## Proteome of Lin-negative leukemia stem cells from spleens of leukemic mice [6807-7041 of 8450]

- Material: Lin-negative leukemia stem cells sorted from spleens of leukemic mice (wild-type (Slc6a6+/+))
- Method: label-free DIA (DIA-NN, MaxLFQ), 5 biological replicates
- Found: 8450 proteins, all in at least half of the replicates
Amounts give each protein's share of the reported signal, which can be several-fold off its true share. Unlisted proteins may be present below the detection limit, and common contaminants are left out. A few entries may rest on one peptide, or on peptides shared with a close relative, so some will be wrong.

gene name,protein id,name,share (ppm)
Pld4,Q8BG07,5'-3' exonuclease PLD4,7.2
Adat3,Q6PAT0,Probable inactive tRNA-specific adenosine deaminase-like protein 3,7.2
Cdc42ep4,Q9JM96,Cdc42 effector protein 4,7.2
Tmc8,Q7TN58,Transmembrane channel-like protein 8,7.2
Ccne2,Q9Z238,G1/S-specific cyclin-E2,7.2
Ltbr,P50284,Tumor necrosis factor receptor superfamily member 3,7.2
Gstt3,Q99L20,Glutathione S-transferase theta-3,7.2
Prune2,Q52KR3,Protein prune homolog 2,7.2
Gnptab,Q69ZN6,N-acetylglucosamine-1-phosphotransferase subunits alpha/beta,7.2
Sytl1,Q99N80,Synaptotagmin-like protein 1,7.2
Hps4,Q99KG7,BLOC-3 complex member HPS4,7.2
Dcaf4,A0A1Y7VNZ0,DDB1 and CUL4-associated factor 4,7.2
Dync2i1,Q8C761,Cytoplasmic dynein 2 intermediate chain 1,7.2
Srxn1,Q9D975,Sulfiredoxin-1,7.2
Orai2,Q8BH10,Protein orai-2,7.2
Pxk,Q8BX57,PX domain-containing protein kinase-like protein,7.2
Oxr1,Q4KMM3,Oxidation resistance protein 1,7.1
Jak3,Q62137,Tyrosine-protein kinase JAK3,7.1
Abtb1,Q99LJ2,Ankyrin repeat and BTB/POZ domain-containing protein 1,7.1
Axin1,O35625,Axin-1,7.1
Atpsckmt,Q9D1Z3,ATP synthase subunit C lysine N-methyltransferase,7.1
Zc3h8,Q9JJ48,Zinc finger CCCH domain-containing protein 8,7.1
Ccdc69,Q3TCJ8,Coiled-coil domain-containing protein 69,7.1
Sec22a,Q8BH47,Vesicle-trafficking protein SEC22a,7.1
Ttc39a,A2ACP1,Tetratricopeptide repeat protein 39A,7.1
Igf1r,Q60751,Insulin-like growth factor 1 receptor,7.1
Smad5,P97454,Mothers against decapentaplegic homolog 5,7.1
Syngr1,O55100,Synaptogyrin-1,7.1
Cox4i2,Q91W29,"Cytochrome c oxidase subunit 4 isoform 2, mitochondrial",7.1
Mylk3,Q3UIZ8,Myosin light chain kinase 3,7.1
Dnajb14,Q149L6,DnaJ homolog subfamily B member 14,7.1
Slc25a45,Q8CFJ7,Solute carrier family 25 member 45,7.1
Pdcd7,Q9WTY1,Programmed cell death protein 7,7.1
Rangrf,Q9JIB0,Ran guanine nucleotide release factor,7
Alkbh1,P0CB42,Nucleic acid dioxygenase ALKBH1,7
Pole4,Q9CQ36,DNA polymerase epsilon subunit 4,7
Znf335,A2A5K6,Zinc finger protein 335,7
Pkmyt1,Q9ESG9,Membrane-associated tyrosine- and threonine-specific cdc2-inhibitory kinase,7
Cpeb4,Q7TN98,Cytoplasmic polyadenylation element-binding protein 4,7
Foxn3,Q499D0,Forkhead box protein N3,7
Tnfrsf18,O35714,Tumor necrosis factor receptor superfamily member 18,7
Pcnx4,Q3UVY5,Pecanex-like protein 4,7
Abca1,P41233,Phospholipid-transporting ATPase ABCA1,7
Cd93,O89103,Complement component C1q receptor,7
Laptm5,Q61168,Lysosomal-associated transmembrane protein 5,7
Cript,O70333,Cysteine-rich PDZ-binding protein,7
B4gat1,Q8BWP8,"Beta-1,4-glucuronyltransferase 1",7
Slf2,Q6P9P0,SMC5-SMC6 complex localization factor protein 2,7
Mterf3,Q8R3J4,"Transcription termination factor 3, mitochondrial",7
Mmadhc,Q99LS1,Cobalamin trafficking protein CblD,7
Elk4,P41158,ETS domain-containing protein Elk-4,7
Tef,Q9JLC6,Thyrotroph embryonic factor,7
Calcoco1,Q8CGU1,Calcium-binding and coiled-coil domain-containing protein 1,6.9
Fam241a,Q9CZL2,Uncharacterized protein FAM241A,6.9
Slc25a26,Q5U680,Mitochondrial S-adenosylmethionine carrier protein,6.9
Asb3,Q9WV72,Ankyrin repeat and SOCS box protein 3,6.9
Hexim2,Q3TVI4,Protein HEXIM2,6.9
Zc3h3,Q8CHP0,Zinc finger CCCH domain-containing protein 3,6.9
Esco1,Q69Z69,N-acetyltransferase ESCO1,6.9
Pnpla2,Q8BJ56,Patatin-like phospholipase domain-containing protein 2,6.9
Pomp,Q9CQT5,Proteasome maturation protein,6.9
Tmem201,A2A8U2,Transmembrane protein 201,6.9
Odf2,A3KGV1,Outer dense fiber protein 2,6.9
Pagr1a,Q99L02,PAXIP1-associated glutamate-rich protein 1A,6.9
Cd300lf,Q6SJQ7,CMRF35-like molecule 1,6.9
Ca5b,Q9QZA0,"Carbonic anhydrase 5B, mitochondrial",6.9
Eya1,P97767,Protein phosphatase EYA1,6.9
Tab3,Q571K4,TGF-beta-activated kinase 1 and MAP3K7-binding protein 3,6.9
Rsrp1,Q3UC65,Arginine/serine-rich protein 1,6.9
Ankrd26,Q811D2,Ankyrin repeat domain-containing protein 26,6.9
Il36g,Q8R460,Interleukin-36 gamma,6.9
Tm7sf2,Q71KT5,Delta(14)-sterol reductase TM7SF2,6.9
Pygo2,Q80V76,Pygopus 2,6.8
Traip,Q8VIG6,E3 ubiquitin-protein ligase TRAIP,6.8
Btbd9,Q8C726,BTB/POZ domain-containing protein 9,6.8
Lpcat1,Q3TFD2,Lysophosphatidylcholine acyltransferase 1,6.8
Mcm9,Q2KHI9,DNA helicase MCM9,6.8
Pard6g,Q9JK84,Partitioning defective 6 homolog gamma,6.8
Gna12,P27600,Guanine nucleotide-binding protein subunit alpha-12,6.8
Ncoa4,Q5U4H9,Nuclear receptor coactivator 4,6.8
Wdfy3,Q6VNB8,WD repeat and FYVE domain-containing protein 3,6.8
Map2k6,P70236,Dual specificity mitogen-activated protein kinase kinase 6,6.8
Gpsm2,Q8VDU0,G-protein-signaling modulator 2,6.8
Aspm,Q8CJ27,Abnormal spindle-like microcephaly-associated protein homolog,6.8
R3hcc1,Q8BSI6,R3H and coiled-coil domain-containing protein 1,6.8
Fosl2,P47930,Fos-related antigen 2,6.8
Pyroxd1,Q3TMV7,Pyridine nucleotide-disulfide oxidoreductase domain-containing protein 1,6.8
Ptrhd1,D3Z4S3,Putative peptidyl-tRNA hydrolase PTRHD1,6.8
Cma1,P21844,Chymase,6.8
Zrsr2,Q62377,U2 small nuclear ribonucleoprotein auxiliary factor 35 kDa subunit-related protein 2,6.8
Arhgap19,Q8BRH3,Rho GTPase-activating protein 19,6.8
Ly6g5b,Q8K1T4,Lymphocyte antigen 6 complex locus protein G5b,6.8
Pcyt1b,Q811Q9,Choline-phosphate cytidylyltransferase B,6.7
Art4,Q9CRA0,Ecto-ADP-ribosyltransferase 4,6.7
Znf296,E9Q6W4,Zinc finger protein 296,6.7
S1pr4,Q9Z0L1,Sphingosine 1-phosphate receptor 4,6.7
Ing2,Q9ESK4,Inhibitor of growth protein 2,6.7
Trps1,Q925H1,Zinc finger transcription factor Trps1,6.7
Zfp729b,Q80VN4,AA987161 protein,6.7
Agpat4,Q8K4X7,1-acyl-sn-glycerol-3-phosphate acyltransferase delta,6.7
Dvl3,Q61062,Segment polarity protein dishevelled homolog DVL-3,6.7
Fhit,O89106,Bis(5'-adenosyl)-triphosphatase,6.7
Tom1l2,Q5SRX1,TOM1-like protein 2,6.7
Dag1,Q62165,Dystroglycan 1,6.7
Atp5pf,P97450,"ATP synthase peripheral stalk subunit F6, mitochondrial",6.7
Rnf146,Q9CZW6,E3 ubiquitin-protein ligase RNF146,6.7
Cdkn1a,P39689,Cyclin-dependent kinase inhibitor 1,6.7
Topors,Q80Z37,E3 ubiquitin-protein ligase Topors,6.7
Golm2,Q6P2L7,Protein GOLM2,6.7
Il17ra,Q60943,Interleukin-17 receptor A,6.7
Chsy1,Q6ZQ11,Chondroitin sulfate synthase 1,6.7
Reep2,Q8VCD6,Receptor expression-enhancing protein 2,6.7
Q9CR55,Q9CR55,UPF0547 protein C16orf87 homolog,6.7
Evl,P70429,Ena/VASP-like protein,6.7
Serpine1,P22777,Plasminogen activator inhibitor 1,6.7
Rhoh,Q9D3G9,Rho-related GTP-binding protein RhoH,6.7
Specc1l,Q2KN98,Cytospin-A,6.7
Nthl1,O35980,Endonuclease III-like protein 1,6.7
Znf431,E9QAG8,Zinc finger protein 431,6.7
Tmem50a,Q9CXL1,Transmembrane protein 50A,6.6
Kdm5b,Q80Y84,Lysine-specific demethylase 5B,6.6
Klhdc2,Q4G5Y1,Kelch domain-containing protein 2,6.6
Gcnt1,Q09324,"Beta-1,3-galactosyl-O-glycosyl-glycoprotein beta-1,6-N-acetylglucosaminyltransferase",6.6
Pstk,Q8BP74,L-seryl-tRNA(Sec) kinase,6.6
Gpr89,Q8BS95,Golgi pH regulator,6.6
Tmem135,Q9CYV5,Transmembrane protein 135,6.6
Q9D2X8,Q9D2X8,Uncharacterized protein C8orf76 homolog,6.6
Uvssa,Q9D479,UV-stimulated scaffold protein A,6.6
Plvap,Q91VC4,Plasmalemma vesicle-associated protein,6.6
Tram2,Q924Z5,Translocating chain-associated membrane protein 2,6.6
Ctdsp1,P58466,Carboxy-terminal domain RNA polymerase II polypeptide A small phosphatase 1,6.6
Rcan3,Q9JKK0,Calcipressin-3,6.6
Nckap5l,Q6GQX2,Nck-associated protein 5-like,6.6
Sipa1l3,G3X9J0,Signal-induced proliferation-associated 1-like protein 3,6.6
Ccdc88c,Q6VGS5,Protein Daple,6.6
Trpc4ap,Q9JLV2,Short transient receptor potential channel 4-associated protein,6.6
Kif13a,Q9EQW7,Kinesin-like protein KIF13A,6.6
Gins2,Q9D600,DNA replication complex GINS protein PSF2,6.6
Arfgef3,Q3UGY8,Brefeldin A-inhibited guanine nucleotide-exchange protein 3,6.6
Pank3,Q8R2W9,Pantothenate kinase 3,6.6
Apob,E9Q414,Apolipoprotein B-100,6.6
Lrrc8b,Q5DU41,Volume-regulated anion channel subunit LRRC8B,6.6
Bloc1s5,Q8R015,Biogenesis of lysosome-related organelles complex 1 subunit 5,6.6
Znf428,Q8C1M2,Zinc finger protein 428,6.6
Aldh1a7,O35945,"Aldehyde dehydrogenase, cytosolic 1",6.6
Med28,Q920D3,Mediator of RNA polymerase II transcription subunit 28,6.6
Alkbh7,Q9D6Z0,"Alpha-ketoglutarate-dependent dioxygenase alkB homolog 7, mitochondrial",6.5
Zhx1,P70121,Zinc fingers and homeoboxes protein 1,6.5
Cd34,Q64314,Hematopoietic progenitor cell antigen CD34,6.5
Lpgat1,Q91YX5,Acyl-CoA:lysophosphatidylglycerol acyltransferase 1,6.5
Rhbdf2,Q80WQ6,Inactive rhomboid protein 2,6.5
Smug1,Q6P5C5,Single-strand selective monofunctional uracil DNA glycosylase,6.5
Carmil2,Q3V3V9,"Capping protein, Arp2/3 and myosin-I linker protein 2",6.5
Mvk,Q9R008,Mevalonate kinase,6.5
Spidr,Q8BGX7,DNA repair-scaffolding protein,6.5
H2-M3,Q31093,"Histocompatibility 2, M region locus 3",6.5
Nrros,Q8BMT4,Transforming growth factor beta activator LRRC33,6.5
Taf1a,P97357,TATA box-binding protein-associated factor RNA polymerase I subunit A,6.5
Snapc1,Q8K0S9,snRNA-activating protein complex subunit 1,6.5
Kmt2c,Q8BRH4,Histone-lysine N-methyltransferase 2C,6.5
Ahdc1,Q6PAL7,Transcription factor Gibbin,6.5
Tlcd1,Q99JT6,TLC domain-containing protein 1,6.5
Pomk,Q3TUA9,Protein O-mannose kinase,6.5
Q8C3W1,Q8C3W1,Uncharacterized protein C1orf198 homolog,6.5
Apex2,Q68G58,DNA-(apurinic or apyrimidinic site) endonuclease 2,6.5
Dusp28,Q8BTR5,Dual specificity phosphatase 28,6.5
Ppcdc,Q8BZB2,Phosphopantothenoylcysteine decarboxylase,6.5
Foxp4,Q9DBY0,Forkhead box protein P4,6.5
Tspan4,Q9DCK3,Tetraspanin-4,6.5
Snrnp48,Q9D361,U11/U12 small nuclear ribonucleoprotein 48 kDa protein,6.5
Znf518a,B2RRF6,Zinc finger protein 518A,6.5
Abca7,Q91V24,ATP-binding cassette sub-family A member 7,6.5
Zbtb12,Q9Z150,Zinc finger and BTB domain-containing 12,6.5
Mtfmt,Q9D799,"Methionyl-tRNA formyltransferase, mitochondrial",6.5
Snapc3,Q9D2C9,snRNA-activating protein complex subunit 3,6.5
Txnl4b,Q8BUH1,Thioredoxin-like protein 4B,6.4
Naaa,Q9D7V9,N-acylethanolamine-hydrolyzing acid amidase,6.4
Fbxo42,Q6PDJ6,F-box only protein 42,6.4
Ptpn22,P29352,Tyrosine-protein phosphatase non-receptor type 22,6.4
Plcg1,Q62077,"1-phosphatidylinositol 4,5-bisphosphate phosphodiesterase gamma-1",6.4
Tpst2,O88856,Protein-tyrosine sulfotransferase 2,6.4
Selenop,P70274,Selenoprotein P,6.4
Fbxl14,Q8BID8,F-box/LRR-repeat protein 14,6.4
Malsu1,Q9CWV0,Mitochondrial assembly of ribosomal large subunit protein 1,6.4
Prr11,Q8BHE0,Proline-rich protein 11,6.4
Hsd3b7,Q9EQC1,3 beta-hydroxysteroid dehydrogenase type 7,6.4
Slc25a44,Q8BGF9,Solute carrier family 25 member 44,6.4
Atxn7l2,Q8C8K6,Ataxin 7-like 2,6.4
E2f3,O35261,Transcription factor E2F3,6.4
Pot1b,H7BX60,Protection of telomeres protein 1,6.4
Mycbp,Q9EQS3,c-Myc-binding protein,6.4
Mast3,Q3U214,Microtubule-associated serine/threonine-protein kinase 3,6.4
Miga1,Q4QQM5,Mitoguardin 1,6.4
Tmem185a,A2AF53,Transmembrane protein 185A,6.4
Nudt6,Q8CH40,Nucleoside diphosphate-linked moiety X motif 6,6.3
P33monox,Q9DBN4,Putative monooxygenase p33MONOX,6.3
Rbsn,Q80Y56,Rabenosyn-5,6.3
Ppbp,Q9EQI5,Chemokine subfamily B Cys-X-Cys,6.3
Cyp4f3,Q99N16,Cytochrome P450 4F3,6.3
P2rx1,P51576,P2X purinoceptor 1,6.3
Tnip3,A0A1D5RMN0,TNFAIP3-interacting protein 3,6.3
Ccne1,Q61457,G1/S-specific cyclin-E1,6.3
Alox15,P39654,Polyunsaturated fatty acid lipoxygenase ALOX15,6.3
Bbs9,Q811G0,Protein PTHB1,6.3
Mynn,Q99MD8,Myoneurin,6.3
Mrtfa,Q8K4J6,Myocardin-related transcription factor A,6.3
Cenpl,Q3U3S3,Centromere protein L,6.3
Tet2,Q4JK59,Methylcytosine dioxygenase TET2,6.3
Ctnnb1,Q02248,Catenin beta-1,6.3
Retnlg,Q8K426,Resistin-like gamma,6.3
Cchcr1,Q8K2I2,Coiled-coil alpha-helical rod protein 1,6.3
Themis2,Q91YX0,Protein THEMIS2,6.3
Zranb3,Q6NZP1,DNA annealing helicase and endonuclease ZRANB3,6.3
Sgpl1,Q8R0X7,Sphingosine-1-phosphate lyase 1,6.3
Idnk,Q8R0J8,Probable gluconokinase,6.3
Casp8ap2,Q9WUF3,CASP8-associated protein 2,6.3
Hip1,Q8VD75,Huntingtin-interacting protein 1,6.3
Q9D9H8,Q9D9H8,Mitochondrial protein C2orf69 homolog,6.3
Dcaf10,A2AKB9,DDB1- and CUL4-associated factor 10,6.3
Slc25a29,Q8BL03,Mitochondrial basic amino acids transporter,6.3
Zfp644,E9QA22,Zinc finger protein 644,6.3
Atp1b1,P14094,Sodium/potassium-transporting ATPase subunit beta-1,6.3
Zdhhc4,Q9D6H5,Palmitoyltransferase ZDHHC4,6.3
Cep78,Q6IRU7,Centrosomal protein of 78 kDa,6.3
Rimoc1,Q8BR90,RAB7A-interacting MON1-CCZ1 complex subunit 1,6.3
Rinl,Q80UW3,Ras and Rab interactor-like protein,6.3
Slc25a19,Q9DAM5,Mitochondrial thiamine pyrophosphate carrier,6.3
Aff4,Q9ESC8,AF4/FMR2 family member 4,6.3
Dnmbp,Q6TXD4,Dynamin-binding protein,6.3
Arhgef40,Q3UPH7,Rho guanine nucleotide exchange factor 40,6.3
Fv1,P70213,Friend virus susceptibility protein 1,6.3
Plxna1,P70206,Plexin-A1,6.3
Ccpg1,Q640L3,Cell cycle progression protein 1,6.3
Gramd1a,Q8VEF1,Protein Aster-A,6.2
Tbc1d31,Q6NXY1,TBC1 domain family member 31,6.2